Racgap1, Rac GTPase-activating protein 1 in Mus musculus

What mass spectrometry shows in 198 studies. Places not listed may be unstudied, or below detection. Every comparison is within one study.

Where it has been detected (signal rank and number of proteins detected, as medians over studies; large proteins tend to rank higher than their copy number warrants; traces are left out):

  lung tumor-derived cells [#340 of 1800 (1 study)]
  late 2-cell embryo [#610 of 5200 (2 studies, 360 to 860)]
  CLU177 cells [#610 of 4100 (1 study)]
  MIN6 cells [#890 of 8300 (1 study)]
  late 1-cell embryo [#710 of 5200 (2 studies, 390 to 1000)]
  blastocyst [#740 of 5100 (2 studies, 280 to 1200)]
  8-cell embryo [#790 of 3900 (2 studies, 250 to 1300)]
  morula [#880 of 4300 (2 studies, 260 to 1500)]
  CGR8 cells [#1100 of 6000 (1 study)]
  MII oocytes [#1100 of 5200 (3 studies, 450 to 1500)]
  ML-1 cells [#1300 of 7000 (1 study)]
  MH22a cells [#1200 of 6300 (1 study)]
  spermatocytes [#1400 of 7000 (1 study)]
  Pfa1 cells [#1200 of 4100 (1 study)]
  Th17 cells [#1500 of 6000 (1 study)]
  embryo [#1400 of 5400 (2 studies, 850 to 2000)]
  pluripotent stem cells [#1700 of 7000 (1 study)]
  E0771 cells [#1500 of 6000 (1 study)]
  CT26 cells [#930 of 2100 (1 study)]
  fibroblasts [#1400 of 4800 (1 study)]
  lymph node T cells [#1800 of 7000 (1 study)]
  Pfa1 embryonic fibroblasts [#960 of 1900 (1 study)]
  B16-F10 cells [#1900 of 7400 (1 study)]
  NSC-34 cells [#1800 of 6300 (1 study)]
  full-grown oocytes [#1100 of 2200 (1 study)]
  embryonic stem cells [#1600 of 4900 (26 studies, middle half 1000 to 2400)]
  MEF cells [#1700 of 5100 (1 study)]
  1-cell embryo [#1200 of 2500 (1 study)]
  spermatogonia [#1900 of 5900 (2 studies, 1300 to 2500)]
  NIH-3T3 cells [#1900 of 5700 (3 studies, 1600 to 2600)]
  MutuDC cells [#2000 of 6400 (1 study)]
  mIMCD-3 cells [#1800 of 5100 (2 studies)]
  oocytes [#1500 of 3600 (2 studies, 1400 to 1700)]
  Neuro-2a cells [#2200 of 6900 (3 studies, 1500 to 2500)]
  T-cell blasts [#1700 of 4100 (1 study)]
  Th2 cells [#2200 of 7200 (2 studies, 1800 to 2600)]
  pancreatic cancer cells [#2200 of 7100 (1 study)]
  gastruloids [#1900 of 5000 (1 study)]
  bone marrow-derived macrophages [#2100 of 6300 (3 studies, 1100 to 2300)]
  embryonic fibroblasts [#2200 of 6400 (20 studies, middle half 1800 to 3400)]
  J774A.1 cells [#2100 of 5900 (1 study)]
  GT1-7 cells [#1800 of 4200 (1 study)]
  oocytes and preimplantation embryos [#1400 of 2600 (1 study)]
  immortalized macrophages [#2000 of 4900 (1 study)]
  N9 microglia [#2200 of 6300 (1 study)]
  lung adenocarcinoma cells [#2100 of 5500 (1 study)]
  colon epithelial cells [#2200 of 6200 (2 studies, 910 to 3600)]
  somites [#2600 of 7500 (1 study)]
  anterior presomitic mesoderm [#2700 of 7500 (1 study)]
  B cells [#2700 of 7500 (1 study)]
  spinal cord neural stem cells [#2300 of 5400 (1 study)]
  pre-B cells [#1800 of 3100 (1 study)]
  head [#2400 of 5800 (1 study)]
  pancreatic cancer organoids [#2300 of 5100 (1 study)]
  2-cell embryo [#1500 of 2200 (1 study)]
  posterior presomitic mesoderm [#2800 of 7400 (1 study)]
  bone marrow inflammatory monocytes [#2700 of 6700 (1 study)]
  muscle stem cells [#2700 of 6900 (1 study)]
  LM3 cells [#2500 of 5800 (1 study)]
  cytotoxic T cells [#2700 of 6600 (5 studies, 2200 to 3400)]
  KP-1 cells [#2000 of 3600 (1 study)]
  Hepa 1-6 cells [#2700 of 6100 (2 studies, 2300 to 3000)]
  kidney medullary cells [#2200 of 4200 (1 study)]
  KPK cells [#2100 of 3700 (1 study)]
  LLC cells [#2600 of 5500 (1 study)]
  T cells [#2900 of 6800 (2 studies, 2700 to 3100)]
  tenocytes [#2800 of 6200 (1 study)]
  embryo head [#3100 of 7400 (1 study)]
  round spermatids [#2800 of 6100 (2 studies, 2500 to 3100)]
  lung tumor [#2400 of 4400 (1 study)]
  CD8+ T cells [#3000 of 6800 (7 studies, 2000 to 3300)]
  BV-2 cells [#2900 of 6200 (3 studies, 1500 to 4900)]
  bone marrow monocytes [#2500 of 4200 (1 study)]
  small cell lung cancer cells [#2900 of 5700 (1 study)]
  testis [#3300 of 7200 (5 studies, 2800 to 4400)]
  activated splenocytes [#2800 of 5000 (1 study)]
  spleen [#3700 of 8300 (2 studies, 3100 to 4300)]
  CD4+ T cells [#3400 of 7100 (5 studies, 2700 to 4700)]
  cardiac outflow tract [#3300 of 6200 (1 study)]
  γδT17 cells [#3300 of 6100 (1 study)]
  hepatoma cells [#4000 of 8600 (1 study)]
  C2C12 cells [#3400 of 6100 (2 studies, 2600 to 4100)]
  BMA3.1A7 cells [#3200 of 5500 (1 study)]
  Ba/F3 cells [#3200 of 5300 (2 studies, 3000 to 3300)]
  Hoxb8-derived macrophages [#2900 of 4300 (1 study)]
  macrophages [#3300 of 5500 (2 studies, 3200 to 3400)]
  spinal cord stem cell cultures [#3900 of 7700 (1 study)]
  hematopoietic progenitor cells [#3600 of 6600 (1 study)]
  neocortex [#3200 of 5100 (1 study)]
  immortalized bone marrow-derived macrophages [#3400 of 5600 (2 studies, 3100 to 3700)]
  mast cells [#3800 of 6600 (1 study)]
  IMG microglial cells [#4300 of 7800 (2 studies, 3600 to 5100)]
  B16 cells [#3700 of 5600 (1 study)]
  cortical astrocytes [#4000 of 6500 (1 study)]
  blood progenitor cells [#4600 of 8300 (1 study)]
  RAW264.7 cells [#3800 of 5500 (2 studies, 3300 to 4300)]
  thymus [#4600 of 7900 (2 studies, 4300 to 5000)]
  colon epithelium (Mus musculus with Citrobacter rodentium) [#4200 of 6300 (1 study)]
  pelvis [#4100 of 6100 (1 study)]
  forearm bone [#4300 of 6400 (1 study)]
  femur [#4300 of 6200 (1 study)]
  ovary [#5000 of 7900 (1 study)]

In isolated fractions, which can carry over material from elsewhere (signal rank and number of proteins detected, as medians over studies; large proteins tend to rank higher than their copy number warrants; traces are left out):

  4T1 cells, big extracellular vesicles [#5 of 620 (1 study)]
  B16-F10 cells, extracellular vesicles [#55 of 1500 (1 study)]
  B16-F1R2 cells, extracellular vesicles [#190 of 1500 (1 study)]
  embryonic stem cells, mitotic chromosomes [#290 of 3100 (1 study)]
  leptotene/zygotene spermatocytes, chromatin [#230 of 1700 (1 study)]
  B16-F1 cells, extracellular vesicles [#240 of 1500 (1 study)]
  pluripotent stem cells, chromatin [#630 of 5600 (1 study)]
  iKras PDAC cells, RNA-bound proteins (OOPS interface) [#400 of 2200 (1 study)]
  T-cell blasts, T-cell immunological synaptosomes [#540 of 3300 (1 study)]
  embryonic stem cells, chromatin [#570 of 3500 (5 studies, 160 to 830)]
  embryonic stem cells, nuclear extract [#800 of 3800 (1 study)]
  intestinal organoids, mitochondria [#700 of 2700 (1 study)]
  T-cell blasts, exosomes [#780 of 3100 (1 study)]
  embryonic stem cells, nucleus [#1200 of 6700 (1 study)]
  bone marrow, cytoplasm [#1400 of 8000 (1 study)]
  early differentiated embryonic stem cells, chromatin [#1000 of 4200 (1 study)]
  epiblast stem cells, chromatin [#1100 of 4000 (1 study)]
  MH-S cells, extracellular vesicles [#1300 of 4300 (1 study)]

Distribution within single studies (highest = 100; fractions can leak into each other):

  fractions of 4T1 cells: blebbisomes 100, motile vesicles 42, 2800 g pellet 16, large extracellular vesicles 14, down to small extracellular vesicles 5

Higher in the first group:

  naive CD4 T cells from mouse lymph nodes, FACS sorted and activated for 20 h on plate-bound anti-CD3 and anti-CD28 | Cmtr1 conditional knockout vs control | 1.4-fold (n=4)
  B cells purified from lymph nodes of adult C57BL/6 mice | anti-CD40 (40 h) vs naive | quantified only in CD40 (n=3)
  B cells purified from lymph nodes of adult C57BL/6 mice | anti-CD40 + IL-4 (40 h) vs naive | quantified only in CD40 + IL-4 (n=3)
  B cells purified from lymph nodes of adult C57BL/6 mice | anti-IgM (40 h) vs naive | quantified only in IgM (n=3)
  B cells purified from lymph nodes of adult C57BL/6 mice | anti-IgM + anti-CD40 (40 h) vs naive | quantified only in IgM + CD40 (n=3); this study has 2 more such comparisons
  blastocysts from C57BL/6J female x PWK/PhJ male mice, cultured in vitro from 8-cell embryos vs full-grown oocytes of C57BL/6J female mice | blastocyst vs full-grown oocyte | 1.9-fold (n=2)
  activated OT-1 CD8 T cells expanded in culture from mouse lymph nodes, fixed and sorted by cell cycle phase | late G1 (high phospho-Rb) vs G0/early G1 (low phospho-Rb) | 2.2-fold (n=3)
  activated OT-1 CD8 T cells expanded in culture from mouse lymph nodes, fixed and sorted by cell cycle phase | S phase vs late G1 phase | 2.4-fold (n=3)
  activated OT-1 CD8 T cells expanded in culture from mouse lymph nodes, fixed and sorted by cell cycle phase | G2 and M phase vs late G1 phase | 3.3-fold (n=3)
  CD8+ T cells from wild-type mice | CD3/CD28 stimulation for 48 h vs not stimulated, Foxk1 knockout | quantified only in KO 48 h (n=4)
  mouse embryonic fibroblasts and early iPSC colonies during reprogramming with Yamanaka factors | CYLD-deficient vs wild-type, day 4 of reprogramming | 2.6-fold (n=3)
  mouse embryonic stem cells (E14TG2a) differentiated towards epiblast-like cells | 24 h of epiblast-like cell induction vs untreated | 1.6-fold (n=4)
  mouse embryonic stem cells (E14TG2a) differentiated towards epiblast-like cells | 48 h of epiblast-like cell induction vs untreated | 1.8-fold (n=4)
  mouse embryonic stem cells (E14TG2a) differentiated towards epiblast-like cells | 72 h of epiblast-like cell induction vs untreated | 1.7-fold (n=4)
  mouse E14Tg2a embryonic stem cells | serum/LIF steady state vs 2iL ground state | 1.6-fold (n=3)
  mouse E14Tg2a embryonic stem cells | epiblast-like stem cells (72 h) vs 2iL ground state | 1.6-fold (n=3)
  mouse E14Tg2a embryonic stem cells | 2iL to serum/LIF for 1 day vs 2iL | 1.6-fold (n=3)
  mouse E14Tg2a embryonic stem cells | 2iL to serum/LIF for 3 days vs 2iL | 1.5-fold (n=3)
  epiblast-like cells differentiated for 48 h from mouse J1 embryonic stem cells vs naive mouse J1 embryonic stem cells cultured in 2i/LIF | epiblast-like cells (48 h differentiation) vs naive embryonic stem cells, both wild type | 1.8-fold (n=3)
  isolated glomeruli from kidneys of mice | nephrin immunization vs PBS control | 5.5-fold (n=6)
  mouse iKras pancreatic ductal adenocarcinoma cells | Kras G12D induction (doxycycline 24 h) vs uninduced | 2.4-fold (n=2)
  intestinal epithelial cells isolated from the colon of mice | wild-type Citrobacter rodentium infection vs uninfected | 2.3-fold (n=2)
  mouse MBEC4 brain microvascular endothelial cells | low arginine vs normal arginine medium, both with DMSO | 1.5-fold (n=3)
  mouse embryonic fibroblast (MEF) cells | osmotic stress (sucrose 450 mosm/L, 24 h) vs control medium, both mock transfected | 1.5-fold (n=5)
  mouse embryonic fibroblast (MEF) cells | osmotic stress (sucrose 450 mosm/L, 24 h) vs control medium, both Bpgm knockdown | 1.7-fold (n=5)
  neural stem cells differentiated in culture from mouse E14 embryonic stem cells | Mettl9 knockout vs wild type | quantified only in Mettl9 KO (n=3)
  mouse NIH3T3 fibroblasts, fixed and sorted by cell cycle phase | G2 and M phase vs G1 phase | 3.5-fold (n=4)
  oocytes isolated from mouse ovaries | postnatal day 10 vs day 5 | 5.6-fold (n=6)
  oocytes isolated from mouse ovaries | postnatal day 15 vs day 10 | 10-fold (n=6)

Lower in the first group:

  primary B cells from mouse lymph nodes, activated in culture | rapamycin vs no rapamycin, both with anti-IgM + anti-CD40 + IL-4 | quantified only in IgM+CD40+IL-4 (n=3)
  splenic CD23+ B cells from mice, purified and stimulated in vitro | TLR9 ligand added vs none, in wild-type B cells stimulated with anti-IgM and anti-CD40 | 1.3-fold (n=4)
  splenic CD23+ B cells from mice, purified and stimulated in vitro | TLR9 ligand added vs none, in Rock1 knockout B cells stimulated with anti-IgM and anti-CD40 | 1.4-fold (n=4)
  subcellular fractions of mouse Ba/F3 cells expressing FLT3-ITD in the juxtamembrane domain | midostaurin (100 nM, 24 h) vs untreated | 2.2-fold (n=3)
  mouse brain endothelial bEnd.3 cells | 5 uM corticosterone (24 h) vs medium control | 1.8-fold (n=5)
  CD8+ T cells from wild-type mice | Foxk1 knockout vs wild type, CD3/CD28 stimulation for 24 h | 1.7-fold (n=4)
  EpCAM+ colonic epithelial cells sorted from distal colon of C57BL/6 mice | C. rodentium-attached vs non-attached cells, wild-type infection at 6 dpi | 2.1-fold (n=3)
  EpCAM+ colonic epithelial cells sorted from distal colon of C57BL/6 mice | C. rodentium-attached vs non-attached cells, CRM12 infection at 6 dpi | 1.8-fold (n=3)
  cultured mouse cells with mutant ZNG1 vs cultured mouse cells with wild-type ZNG1 | ZNG1 mutant vs wild type, both with Beng50 | quantified only in WT Beng50 (n=4)
  cultured early preimplantation embryos of mice | cycloheximide (12 h) vs untreated (12 h) | 2.1-fold (n=2)
  mouse embryonic fibroblasts with wild-type eIF2α (S/S) | 200 nM halofuginone (5 h) vs untreated, in eIF2α S/S cells | 1.5-fold (n=2)
  mouse embryonic fibroblasts with non-phosphorylatable eIF2α (S51A, A/A) | 200 nM halofuginone (5 h) vs untreated, in eIF2α A/A cells | 1.3-fold (n=2)
  mouse EPP2 pancreatic cancer cells with doxycycline-induced Cas9 | 50 nM rapamycin (40 h) vs DMSO in Elp3 knockout cells | 1.5-fold (n=5)
  mouse embryonic stem cell-derived gastruloids | 96 h vs 0 h | 1.7-fold (n=3)
  mouse embryonic stem cell-derived gastruloids | 72 h vs 0 h | 1.5-fold (n=3)
  mouse embryonic stem cell-derived gastruloids | 120 h vs 0 h | 1.6-fold (n=3)
  extracellular vesicles from J774 mouse macrophage cultures | Coxiella burnetii infection vs uninfected | 1.8-fold
  mouse lung tumor-derived cells expressing Eml4-Alk variant 1 | alectinib vs DMSO | 2.6-fold (n=4)
  mouse macrophages in culture | Neisseria OMVs (50 µg/mL, 24 h) vs PBS | 1.9-fold (n=3)
  macrophages differentiated in culture from mouse Hoxb8 progenitors with M-CSF | poly(I:C) (10 µg/ml, 24 h) vs untrained | quantified only in untrained (n=4)
  cultured primary mouse mast cells | IL-4 vs untreated | 2.1-fold (n=4)
  cultured primary mouse mast cells | IgE and IL-4 vs untreated | 2.5-fold (n=4)
  cultured primary mouse mast cells | IL-4 and IL-33 vs untreated | 2-fold (n=4)
  cultured primary mouse mast cells | IgE, IL-4 and IL-33 vs untreated | 2.9-fold (n=4)
  MutuDC dendritic cell line from mouse | CpG vs mock | 3-fold (n=3)
  MutuDC dendritic cell line from mouse | bafilomycin A1 vs mock | 1.6-fold (n=3)
  neocortex lysate of CD-1 mice | E15.5 vs E14 | 2-fold (n=3)
  primary myoblasts isolated from mouse gastrocnemius muscle and expanded in culture | ERK inhibitor (24 h) vs DMSO | quantified only in DMSO control (n=3)
  mouse RAW264.7 macrophage cell line | IFN-γ and LPS (24 h) vs untreated | 2.7-fold (n=3, technical repeats)
  phagosomes isolated from RAW264.7 mouse macrophages | IFN-γ activation vs resting | 2-fold (n=3)
  RAW264.7-Dox-Cas9 mouse macrophage cells with Cas9 induced by doxycycline | LPS vs untreated, in ROSA control knockout cells | 3.2-fold (n=3)
  sorted male germ cells from mouse testis | early pachytene vs zygotene spermatocytes | 1.6-fold (n=3)
  spleen of C57BL/6J mice | 4 weeks vs 1 week of age | 2.7-fold (n=10)
  spleen of C57BL/6J mice | 8 weeks vs 4 weeks of age | 2.4-fold (n=10)
  splenic B cells from adult C57BL/6J mice | fluvastatin pre-treatment vs none, both LPS + IL-4 in cholesterol-free medium | 6-fold (n=4)
  in vitro-expanded IL-17-producing γδ T cells from mouse lymph nodes | IL-1β and IL-23 (psoriatic) vs IL-7 alone (homeostatic) | 1.5-fold (n=12)

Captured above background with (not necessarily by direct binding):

  immunoprecipitates from mouse C2C12 myoblasts transfected with CPEB1-mVenus | anti-mVenus IP of CPEB1-mVenus vs IgG control IP | quantified only in WT CPEB1 IP (n=2)
  immunoprecipitates from mouse C2C12 myoblasts transfected with CPEB1 (T171A, S177A)-mVenus | anti-mVenus IP of CPEB1 (T171A, S177A)-mVenus vs IgG control IP | quantified only in Mutant CPEB1 IP (n=2)
  anti-FLAG pull-downs from Eif4a2-knockout mouse embryonic stem cells | FLAG-Eif4a2 isoform 1 pull-down vs empty FLAG vector | 3.9-fold (n=3)
  streptavidin pull-downs from mouse embryonic stem cells expressing a p300 proximity-labelling fusion | biotin-labelled p300 proximity pull-down vs no-biotin control | quantified only in Plus biotin (n=6)
  immunoprecipitations from nuclear extracts of mouse E14 embryonic stem cells | anti-JARID2 IP vs IgG control IP | quantified only in JARID2 WT (n=3)
  streptavidin pull-downs from mouse embryonic stem cells | mTurbo-RBM7 (10 min biotin) vs untagged cells (10 min biotin) | quantified only in RBM7 10 min (n=3)
  anti-KLF5 and control IgG immunoprecipitations from mouse E14 embryonic stem cells | KLF5 antibody pull-down vs IgG control | quantified only in ESC KLF5 (n=3)
  streptavidin pull-downs from mouse gastruloids expressing a p300 proximity-labelling fusion | biotin-labelled p300 proximity pull-down vs no-biotin control | quantified only in Plus biotin (n=3)

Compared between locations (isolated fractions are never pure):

  extracellular vesicles from mouse 4T1 breast cancer cells | MoVes vs small EVs | 8.7-fold higher (n=3)
  extracellular vesicles from mouse 4T1 breast cancer cells | MoVes vs large EVs | 2.5-fold higher (n=3)
  Mus musculus bone marrow monocytes | CD11b-high vs CD11b-low precursors, both from control mice | 3-fold lower (n=4)
  FACS-sorted cells from mouse embryonic stem cell-derived gastruloids | BFP-positive vs reporter-negative cells | 1.6-fold higher (n=3)
  Mus musculus T-cell blasts | TIS vs parental cell lysate | 9.2-fold higher (n=3)
  Mus musculus T-cell blasts | exosomes vs parental cell lysate | 7.2-fold higher (n=3)
  Mus musculus T-cell blasts | TIS vs parental cell lysate | 26-fold higher (n=3)
  Mus musculus T-cell blasts | exosomes vs parental cell lysate | 11-fold higher (n=3)

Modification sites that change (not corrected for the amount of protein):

  S590 phosphorylation (Q9WVM1): mouse Ba/F3 pro-B cells expressing JAK2 | EPO vs untreated, wild-type JAK2 | 2.1-fold higher (n=4)
  S611 phosphorylation (Q9WVM1): ULK1/ULK2 double knockout mouse embryonic fibroblasts | HBSS starvation (1 h) vs fed DMEM, in ULK1-re-expressing cells | 4.7-fold higher (n=5)
  T278 phosphorylation (Q9WVM1): mouse embryonic stem cells grown in SILAC medium | etoposide (0.5 µM, 4 h) vs untreated | 3.2-fold lower (n=2)
  T576 and/or T577 phosphorylation (Q9WVM1): Erk1-knockout, Erk2-null mouse embryonic stem cells expressing analogue-sensitive Erk2 Q103A and inducible cRAF-ErT2 | 4OHT induction of cRAF-ErT2 (2 h) vs non-induced, both with DMSO | 1.4-fold higher (n=3)
  T577 phosphorylation (Q9WVM1): mouse embryonic stem cells grown in SILAC medium | etoposide (0.5 µM, 4 h) vs untreated | 6.1-fold lower (n=2)